# Sus scrofa histone acetyltransferase (EP300) [A0A8D0VBW0]

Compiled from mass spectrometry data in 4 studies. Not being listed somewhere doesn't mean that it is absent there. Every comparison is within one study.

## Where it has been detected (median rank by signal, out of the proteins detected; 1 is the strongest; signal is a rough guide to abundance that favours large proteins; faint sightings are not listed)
* pancreatic ductal organoids — rank 2800 of 8300 (1 study)
* anterior pituitary cells — rank 3600 of 6400 (1 study)
* right atrium — rank 3400 of 5200 (1 study)
* pancreas — rank 4000 of 6000 (1 study)